## MET14 Adenylyl-sulfate kinase, Saccharomyces cerevisiae [Q02196]

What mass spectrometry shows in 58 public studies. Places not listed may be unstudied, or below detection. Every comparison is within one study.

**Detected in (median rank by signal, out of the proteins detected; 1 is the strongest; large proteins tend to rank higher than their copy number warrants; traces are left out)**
  cultured cells  rank 840 of 3200 (51 studies, middle half 440 to 1400)

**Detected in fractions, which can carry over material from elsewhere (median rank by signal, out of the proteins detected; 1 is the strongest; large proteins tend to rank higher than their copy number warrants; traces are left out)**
  cultured cells, carbonate-washed membranes  rank 430 of 2900 (1 study)
  cultured cells, ER membranes, Rtn1 immunoisolation  rank 420 of 2300 (1 study)
  cultured cells, nucleus  rank 580 of 3300 (1 study)
  cultured cells, ER membranes, Elo3 immunoisolation  rank 480 of 2100 (1 study)
  cultured cells, mitochondria  rank 710 of 4100 (1 study)
  cultured cells, crude membranes  rank 770 of 3500 (1 study)

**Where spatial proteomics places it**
  cytosol  yeast cells

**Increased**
  tunicamycin (4 h) vs untreated — wild-type Saccharomyces cerevisiae cells grown in SCD medium — 2.8× (n=4)
  rpn4 deletion vs wild type, both untreated — wild-type Saccharomyces cerevisiae cells grown in SCD medium — 1.8× (n=4)
  tunicamycin (4 h) vs untreated, in rpn4 deletion cells — wild-type Saccharomyces cerevisiae cells grown in SCD medium — 1.6× (n=4)
  nitrogen limitation (C/N 50) vs carbon limitation — Saccharomyces cerevisiae chemostat cultures at dilution rate 0.2 per hour — 1.5× (n=2)
  replicatively aged vs young cells, both in normal 2% dextrose — whole-cell extracts of Saccharomyces cerevisiae cells sorted by replicative age — 7.6× (n=3)
  42 °C for 60 min vs 25 °C, Hsf1-depleted Msn2/4-deleted cells — Saccharomyces cerevisiae cells — 1.8× (n=3)
  Hsf1 depletion with Msn2/Msn4 deletion vs wild type, at 42 °C for 60 min — Saccharomyces cerevisiae cells — 1.9× (n=3)
  42 °C for 30 min vs 25 °C, Hsf1-depleted Msn2/4-deleted cells — Saccharomyces cerevisiae anchor-away strain cells — quantified only in Mutant 42C (n=3)
  spe1 deletion vs wild type, both under 6 h nitrogen starvation — Saccharomyces cerevisiae BY4741 yeast cells — 2× (n=4)
  pho81 deletion vs wild type, both under phosphate starvation — Saccharomyces cerevisiae W303-derived yeast cells — 1.9× (n=3)
  atg13 pho81 double deletion vs wild type, both under phosphate starvation — Saccharomyces cerevisiae W303-derived yeast cells — 1.6× (n=3)
  desiccated and rehydrated soluble fraction vs total lysate — clarified lysate of Saccharomyces cerevisiae BY4742 cells from log-phase culture — 1.7× (n=3)
  2 ug/ml tunicamycin (3 h) vs untreated — whole-cell homogenate of Saccharomyces cerevisiae (strain SSY122) cells grown in SCD medium — 2.9× (n=3)

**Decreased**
  NatA knockout vs wild type, both grown on glycerol — BY4741 yeast cells — 2.6× (n=3)
  Zeocin vs untreated, in wild-type cells — whole-cell extract of alpha-factor G1-arrested Saccharomyces cerevisiae cells — 1.7× (n=3)
  Zeocin vs untreated, in arp8 deletion cells — whole-cell extract of alpha-factor G1-arrested Saccharomyces cerevisiae cells — 1.4× (n=3)
  ubc4 deletion vs wild type — exponentially growing Saccharomyces cerevisiae W303 cells in YEPD medium at 25 °C — 1.4× (n=3)
  oleate vs glucose as carbon source — whole cells of Saccharomyces cerevisiae strain BY4741 — 12× (n=4)

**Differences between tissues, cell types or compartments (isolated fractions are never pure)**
  Rtn1-isolated ER membranes vs whole cell lysate — Saccharomyces cerevisiae cells expressing Rtn1 bait grown in SCD complete medium — 1.3× higher (n=3)

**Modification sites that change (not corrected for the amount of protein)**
  S86 phosphorylation (Q02196): nitrogen starvation vs exponential growth, wild type — Saccharomyces cerevisiae wild-type cells grown in synthetic dextrose complete medium — 11× higher (n=6)